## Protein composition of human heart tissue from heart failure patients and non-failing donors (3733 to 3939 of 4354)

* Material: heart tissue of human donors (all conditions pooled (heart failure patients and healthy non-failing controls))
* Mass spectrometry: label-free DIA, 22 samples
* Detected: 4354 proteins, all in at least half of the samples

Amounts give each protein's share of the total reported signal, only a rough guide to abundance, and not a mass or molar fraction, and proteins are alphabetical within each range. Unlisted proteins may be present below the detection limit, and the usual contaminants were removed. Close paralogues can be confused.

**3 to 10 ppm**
AARS2 (Alanine--tRNA ligase, mitochondrial); ABCC9 (ATP-binding cassette sub-family C member 9); ACOT7 (Cytosolic acyl coenzyme A thioester hydrolase); ACTR1B (Beta-centractin); ADAMTS4 (A disintegrin and metalloproteinase with thrombospondin motifs 4); ADGRL4 (Adhesion G protein-coupled receptor L4); AGPS (Alkyldihydroxyacetonephosphate synthase, peroxisomal); AIFM2 (Ferroptosis suppressor protein 1); ALCAM (CD166 antigen); ALG2 (Alpha-1,3/1,6-mannosyltransferase ALG2); ANKS1A (Ankyrin repeat and SAM domain-containing protein 1A); ARAF (Serine/threonine-protein kinase A-Raf); ARFGAP3 (ADP-ribosylation factor GTPase-activating protein 3); ARIH1 (E3 ubiquitin-protein ligase ARIH1); ATE1 (Arginyl-tRNA--protein transferase 1); ATG7 (Ubiquitin-like modifier-activating enzyme ATG7); ATP11A (Phospholipid-transporting ATPase IH); ATP6V0D1 (V-type proton ATPase subunit d 1); ATXN2 (Ataxin-2); C17orf58 (UPF0450 protein C17orf58); C1RL (Complement C1r subcomponent-like protein); C3orf33 (Protein C3orf33); CALCOCO1 (Calcium-binding and coiled-coil domain-containing protein 1); CAPN5 (Calpain-5); CASP3 (Caspase-3); CD14 (Monocyte differentiation antigen CD14); CENPV (Centromere protein V).
CFHR5 (Complement factor H-related protein 5); CHKB (Choline/ethanolamine kinase); CLIC6 (Chloride intracellular channel protein 6); COA5 (Cytochrome c oxidase assembly factor 5); COL8A2 (Collagen alpha-2(VIII) chain); CORIN (Atrial natriuretic peptide-converting enzyme); COX18 (Cytochrome c oxidase assembly protein COX18, mitochondrial); CRELD2 (Protein disulfide isomerase CRELD2); CRYZL1 (Quinone oxidoreductase-like protein 1); CTNND2 (Catenin delta-2); CTPS1 (CTP synthase 1); CTPS2 (CTP synthase 2); CUTA (Protein CutA); DCLK1 (Serine/threonine-protein kinase DCLK1); DCTD (Deoxycytidylate deaminase); DCTN5 (Dynactin subunit 5); DCTN6 (Dynactin subunit 6); DCUN1D1 (DCN1-like protein 1); DERA (Deoxyribose-phosphate aldolase); DHCR24 (Delta(24)-sterol reductase); DMAC2 (Distal membrane-arm assembly complex protein 2); DNAJB2 (DnaJ homolog subfamily B member 2); DPAGT1 (UDP-N-acetylglucosamine--dolichyl-phosphate N-acetylglucosaminephosphotransferase); DUSP22 (Dual specificity protein phosphatase 22); EIF2B5 (Translation initiation factor eIF2B subunit epsilon); EIF4E3 (Eukaryotic translation initiation factor 4E type 3); EPN2 (Epsin-2).
EPS15 (Epidermal growth factor receptor substrate 15); FAF1 (FAS-associated factor 1); FBXO42 (F-box only protein 42); FBXW11 (F-box/WD repeat-containing protein 11); FCGRT (IgG receptor FcRn large subunit p51); FGF2 (Fibroblast growth factor 2); FKBP10 (Peptidyl-prolyl cis-trans isomerase FKBP10); FMR1 (Fragile X messenger ribonucleoprotein 1); FPGS (Folylpolyglutamate synthase, mitochondrial); GAK (Cyclin-G-associated kinase); GATB (Glutamyl-tRNA(Gln) amidotransferase subunit B, mitochondrial); GCN1 (Stalled ribosome sensor GCN1); GIT2 (ARF GTPase-activating protein GIT2); GNB5 (Guanine nucleotide-binding protein subunit beta-5); GNG12 (Guanine nucleotide-binding protein G(I)/G(S)/G(O) subunit gamma-12); GSPT2 (Eukaryotic peptide chain release factor GTP-binding subunit ERF3B); GTF2F1 (General transcription factor IIF subunit 1); GTPBP6 (Putative GTP-binding protein 6); GUF1 (Translation factor GUF1, mitochondrial); HBG2 (Hemoglobin subunit gamma-2); HOOK2 (Protein Hook homolog 2); HSPA14 (Heat shock 70 kDa protein 14); IFIT1 (Antiviral innate immune response effector IFIT1); IGHD (Immunoglobulin heavy constant delta); IGHV2-26 (Immunoglobulin heavy variable 2-26); IMPACT (Protein IMPACT); ITCH (E3 ubiquitin-protein ligase Itchy homolog).
ITGA3 (Integrin alpha-3); JPT2 (Jupiter microtubule associated homolog 2); KBTBD11 (Kelch repeat and BTB domain-containing protein 11); KCNJ8 (ATP-sensitive inward rectifier potassium channel 8); LCN2 (Neutrophil gelatinase-associated lipocalin); LOXL1 (Lysyl oxidase homolog 1); LRRC40 (Leucine-rich repeat-containing protein 40); LSM1 (U6 snRNA-associated Sm-like protein LSm1); MARK3 (MAP/microtubule affinity-regulating kinase 3); MAVS (Mitochondrial antiviral-signaling protein); MMP28 (Matrix metalloproteinase-28); MRI1 (Methylthioribose-1-phosphate isomerase); MRPL32 (Large ribosomal subunit protein bL32m); MTMR1 (Phosphatidylinositol-3-phosphate phosphatase MTMR1); MTMR14 (Phosphatidylinositol-3,5-bisphosphate 3-phosphatase MTMR14); MTOR (Serine/threonine-protein kinase mTOR); MTUS1 (Microtubule-associated tumor suppressor 1); NFIX (Nuclear factor 1 X-type); NNMT (Nicotinamide N-methyltransferase); NOLC1 (Nucleolar and coiled-body phosphoprotein 1); NOP58 (Nucleolar protein 58); NOS3 (Nitric oxide synthase 3); NUP35 (Nucleoporin NUP35); NXF1 (Nuclear RNA export factor 1); OS9 (Protein OS-9); OSBPL8 (Oxysterol-binding protein-related protein 8); PDCL3 (Phosducin-like protein 3).
PDGFRB (Platelet-derived growth factor receptor beta); PFDN5 (Prefoldin subunit 5); PGM2L1 (Glucose 1,6-bisphosphate synthase); PI16 (Peptidase inhibitor 16); PLBD1 (Phospholipase B-like 1); PLIN1 (Perilipin-1); PLIN5 (Perilipin-5); PLSCR1 (Phospholipid scramblase 1); PLVAP (Plasmalemma vesicle-associated protein); PNN (Pinin); POF1B (Protein POF1B); POMGNT2 (Protein O-linked-mannose beta-1,4-N-acetylglucosaminyltransferase 2); PPBP (Platelet basic protein); PPL (Periplakin); PPP1R3D (Protein phosphatase 1 regulatory subunit 3D); PPP6R1 (Serine/threonine-protein phosphatase 6 regulatory subunit 1); PRKCD (Protein kinase C delta type); PRMT3 (Protein arginine N-methyltransferase 3); PTPRG (Receptor-type tyrosine-protein phosphatase gamma); PYGL (Glycogen phosphorylase, liver form); RAB11FIP5 (Rab11 family-interacting protein 5); RAB8B (Ras-related protein Rab-8B); RABAC1 (Prenylated Rab acceptor protein 1); RBM15 (RNA-binding protein 15); RCC1 (Regulator of chromosome condensation); RCC2 (Protein RCC2); REG1B (Lithostathine-1-beta).
RETREG3 (Reticulophagy regulator 3); RNASE2 (Non-secretory ribonuclease); RTL8B (Retrotransposon Gag-like protein 8B); RUFY1 (RUN and FYVE domain-containing protein 1); RWDD1 (RWD domain-containing protein 1); SAE1 (SUMO-activating enzyme subunit 1); SAFB2 (Scaffold attachment factor B2); SEC63 (Translocation protein SEC63 homolog); SEMA3B (Semaphorin-3B); SESN1 (Sestrin-1); SKIC3 (Superkiller complex protein 3); SLC67A1 (Solute carrier family 67 member A1); SLC7A6 (Y+L amino acid transporter 2); SLC9A6 (Sodium/hydrogen exchanger 6); SLFN5 (Schlafen family member 5); SMAD3 (Mothers against decapentaplegic homolog 3); SMU1 (WD40 repeat-containing protein SMU1); SPHKAP (A-kinase anchor protein SPHKAP); SPP2 (Secreted phosphoprotein 24); SSU72 (RNA polymerase II subunit A C-terminal domain phosphatase SSU72); ST3GAL1 (CMP-N-acetylneuraminate-beta-galactosamide-alpha-2,3-sialyltransferase 1); STAM (Signal transducing adapter molecule 1); STAMBP (STAM-binding protein); STAT5B (Signal transducer and activator of transcription 5B); STIM1 (Stromal interaction molecule 1); STK38 (Serine/threonine-protein kinase 38); STK39 (STE20/SPS1-related proline-alanine-rich protein kinase).
SUMF2 (Inactive C-alpha-formylglycine-generating enzyme 2); SUPT5H (Transcription elongation factor SPT5); SYAP1 (Synapse-associated protein 1); SYNC (Syncoilin); SYVN1 (E3 ubiquitin-protein ligase synoviolin); TBCE (Tubulin-specific chaperone E); TEFM (Transcription elongation factor, mitochondrial); THEM4 (Acyl-coenzyme A thioesterase THEM4); THG1L (Probable tRNA(His) guanylyltransferase); TIMP1 (Metalloproteinase inhibitor 1); TMED8 (Protein TMED8); TMEM63A (Mechanosensitive cation channel TMEM63A); TNC (Tenascin); TNNI3K (Serine/threonine-protein kinase TNNI3K); TNPO2 (Transportin-2); TOMM22 (Mitochondrial import receptor subunit TOM22 homolog); TOMM34 (Mitochondrial import receptor subunit TOM34); TOR1A (Torsin-1A); TOR1B (Torsin-1B); TRAPPC10 (Trafficking protein particle complex subunit 10); TRAPPC9 (Trafficking protein particle complex subunit 9); TRIM63 (E3 ubiquitin-protein ligase TRIM63); TRIP6 (Thyroid receptor-interacting protein 6); TRMT61B (tRNA (adenine(58)-N(1))-methyltransferase, mitochondrial); TRMU (Mitochondrial tRNA-specific 2-thiouridylase 1); TRUB1 (Pseudouridylate synthase TRUB1); TTC38 (Tetratricopeptide repeat protein 38).
TUBGCP3 (Gamma-tubulin complex component 3); UBAP2L (Ubiquitin-associated protein 2-like); UBE2F (NEDD8-conjugating enzyme UBE2F); UBE3C (Ubiquitin-protein ligase E3C); UBL4A (Ubiquitin-like protein 4A); UCKL1 (Uridine-cytidine kinase-like 1); UEVLD (Ubiquitin-conjugating enzyme E2 variant 3); UQCC4 (Ubiquinol-cytochrome c reductase complex assembly factor 4); USP2 (Ubiquitin carboxyl-terminal hydrolase 2); VAC14 (Protein VAC14 homolog); VEGFB (Vascular endothelial growth factor B); VPS51 (Vacuolar protein sorting-associated protein 51 homolog); VPS52 (Vacuolar protein sorting-associated protein 52 homolog); WASH3P/WASH2P (Putative WAS protein family homolog 3); WASHC4 (WASH complex subunit 4); XPR1 (Solute carrier family 53 member 1); XRN2 (5'-3' exoribonuclease 2); ZNF330 (Zinc finger protein 330).